**Escherichia coli yggS – Pyridoxal phosphate homeostasis protein [P67080]**

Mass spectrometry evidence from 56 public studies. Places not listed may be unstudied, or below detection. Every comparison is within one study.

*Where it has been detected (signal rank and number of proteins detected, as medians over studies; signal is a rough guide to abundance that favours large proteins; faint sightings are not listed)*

* cultured cells (Escherichia coli with Escherichia phage hildybeyeler)	no. 490 of 2400 (1 study)
* cultured cells	no. 800 of 1900 (48 studies, middle half 690 to 960)
* cultured cells (Escherichia coli with Escherichia virus T7)	no. 1000 of 2700 (1 study)
* biofilm	no. 1400 of 2100 (2 studies, 1200 to 1500)

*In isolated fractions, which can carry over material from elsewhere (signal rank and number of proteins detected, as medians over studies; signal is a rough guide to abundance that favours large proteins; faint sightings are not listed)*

* cultured cells, cell surface	no. 190 of 700 (1 study)

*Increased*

* Escherichia coli K-12 MG1655 cells grown in MOPS glucose minimal medium | fur ryhB double deletion vs wild type, anaerobic growth | 2.7x (n=3)
* OOPS interphase (protein-RNA adducts) from UV-cross-linked Escherichia coli K-12 DH5α cells grown in M9LB medium | early stationary phase vs exponential phase | 1.5x (n=3)
* Escherichia coli K-12 MG1655 cultures | 5x rnpA49 amplification vs rnpA49 parent, both at 40 C | 2.3x (n=2)
* Escherichia coli BW25113 cells grown anaerobically in LB with nitrate | tusA deletion vs wild type | 1.7x (n=3)
* Escherichia coli BW25113 cells grown anaerobically in LB with nitrate | mnmA deletion vs wild type | 1.8x (n=3)

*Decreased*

* Escherichia coli W3110 Δrha cells carrying a rhamnose-inducible expression vector, grown in LB | periplasmic hGH production (Hbp signal peptide) vs empty vector | quantified only in empty vector (n=3)
* Escherichia coli K-12 MG1655 cells grown in MOPS glucose minimal medium | aerobic vs anaerobic growth, wild type | 4.7x (n=3)
* 20S particles from sucrose gradients of Escherichia coli K-12 cells vs 30S ribosomal particles from sucrose gradients of Escherichia coli K-12 cells | 20S particles vs 30S particles, both in rneΔMTS strain | 2.4x (n=3)

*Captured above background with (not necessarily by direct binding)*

* probe-labelled proteins enriched from live Escherichia coli K12 ΔpdxJ cells | PL4 probe enrichment vs DMSO | 210x (n=3)
* probe-labelled proteins enriched from live Escherichia coli K12 ΔpdxJ cells | PL5 probe enrichment vs DMSO | 150x (n=3)
* probe-labelled proteins enriched from live Escherichia coli K12 ΔpdxJ cells | PL6 probe enrichment vs DMSO | 61x (n=3)
* probe-labelled proteins enriched from live Escherichia coli K12 ΔpdxJ cells | PL7 probe enrichment vs DMSO | 340x (n=3); this study has 5 more such comparisons